Puf60 – Poly(U)-binding-splicing factor PUF60 in Rattus norvegicus

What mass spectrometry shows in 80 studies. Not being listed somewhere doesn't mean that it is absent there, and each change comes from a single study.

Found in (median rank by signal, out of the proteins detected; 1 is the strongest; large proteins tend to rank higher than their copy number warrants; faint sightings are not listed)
* oligodendrocyte precursor cells [rank 320 of 3400 (1 study)]
* heart primordium [rank 550 of 7200 (1 study)]
* primitive heart tube [rank 670 of 7100 (1 study)]
* R28 cells [rank 540 of 4200 (1 study)]
* INS-1 832/13 cells [rank 590 of 3200 (1 study)]
* thymus [rank 700 of 3800 (1 study)]
* neurointermediate lobe of pituitary [rank 1000 of 7400 (2 studies, 780 to 1300)]
* atrial cardiomyocytes [rank 800 of 4400 (1 study)]
* heart ventricle [rank 610 of 2100 (1 study)]
* astrocytes [rank 820 of 3700 (1 study)]
* INS-1E cells [rank 1200 of 6300 (2 studies, 870 to 1500)]
* INS-1 cells [rank 1100 of 5000 (1 study)]
* prostate [rank 960 of 3900 (1 study)]
* PC12 cells [rank 990 of 3600 (3 studies, 730 to 1000)]
* ovary [rank 820 of 2400 (1 study)]
* NR8383 cells [rank 1300 of 6000 (1 study)]
* C6 cells [rank 640 of 1300 (1 study)]
* RCS cells [rank 1000 of 3400 (1 study)]
* testis [rank 990 of 3000 (4 studies, 960 to 1400)]
* cerebellum molecular layer [rank 1300 of 5100 (1 study)]
* nucleus accumbens [rank 1400 of 5900 (2 studies, 950 to 1900)]
* cultured neuronal cells [rank 1500 of 6300 (1 study)]
* kidney tubules [rank 1500 of 5900 (1 study)]
* spleen [rank 990 of 2600 (1 study)]
* glomerulus [rank 1500 of 6200 (1 study)]
* lung [rank 1400 of 5100 (3 studies, 1200 to 1600)]
* cortical neurons [rank 1200 of 3300 (2 studies, 620 to 1800)]
* bone marrow mesenchymal stromal cells [rank 1800 of 7300 (1 study)]
* ependymal cells [rank 720 of 1100 (1 study)]
* cardiomyocytes [rank 1300 of 3500 (4 studies, 670 to 2000)]
* lateral septum [rank 1400 of 3800 (1 study)]
* cerebellar white matter [rank 1600 of 4900 (1 study)]
* submandibular gland [rank 1500 of 4700 (1 study)]
* frontal cortex [rank 1700 of 5800 (2 studies, 1300 to 2200)]
* kidney [rank 1700 of 5100 (5 studies, 1500 to 2300)]
* medial prefrontal cortex [rank 1600 of 4500 (1 study)]
* trigeminal ganglion [rank 1700 of 4800 (1 study)]
* left atrium [rank 1900 of 5600 (1 study)]
* right atrium [rank 1900 of 5700 (1 study)]
* visual cortex [rank 1200 of 1900 (1 study)]
* spermatids [rank 1700 of 4200 (1 study)]
* liver [rank 1700 of 3500 (7 studies, 1500 to 2500)]
* brain [rank 1600 of 3300 (7 studies, 980 to 2300)]
* spermatocytes [rank 1900 of 4300 (1 study)]
* hippocampus [rank 2000 of 4800 (7 studies, 1400 to 2500)]
* left ventricle [rank 2200 of 5400 (1 study)]
* spinal cord [rank 2300 of 5500 (4 studies, 1700 to 3700)]
* heart [rank 2100 of 4400 (7 studies, 1300 to 2500)]
* cardiomyocyte-neuron co-culture [rank 1600 of 2500 (1 study)]
* cardiac fibroblasts [rank 1700 of 2800 (1 study)]
* heart left ventricle [rank 1900 of 3400 (3 studies, 1600 to 2100)]
* medial amygdala [rank 2200 of 4500 (1 study)]
* right ventricle [rank 2400 of 5300 (1 study)]
* skeletal muscle [rank 2000 of 3400 (1 study)]
* Sertoli cells [rank 2200 of 4400 (1 study)]
* neocortex [rank 2200 of 3300 (1 study)]
* cerebral cortex [rank 2400 of 3900 (1 study)]

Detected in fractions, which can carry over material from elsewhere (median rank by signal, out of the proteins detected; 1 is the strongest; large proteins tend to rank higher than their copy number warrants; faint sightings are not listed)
* forebrain, nucleus [rank 130 of 850 (1 study)]
* INS-1E cells, nucleus [rank 830 of 9300 (1 study)]
* INS-1E cells, membranes [rank 1000 of 9300 (1 study)]

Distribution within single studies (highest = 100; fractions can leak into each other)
* testis 100, spleen 73, lung 58, brain 46, down to skeletal muscle 28
* testis 100, lung 59, kidney 46, skeletal muscle 33
* fractions of INS-1E cells: nucleus 100, membranes 47, whole 30, cytoplasm 18

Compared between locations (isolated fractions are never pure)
* Rattus norvegicus INS-1E cells | cytoplasm vs total lysate | 2.1-fold lower (n=3)
* Rattus norvegicus INS-1E cells | nucleus vs total lysate | 3-fold higher (n=3)
* Rattus norvegicus | testis vs liver, both fresh frozen | 2.4-fold higher (n=4)
* Rattus norvegicus | testis vs kidney | 2.3-fold higher (n=4)
* Rattus norvegicus | testis vs liver | 2.4-fold higher (n=3)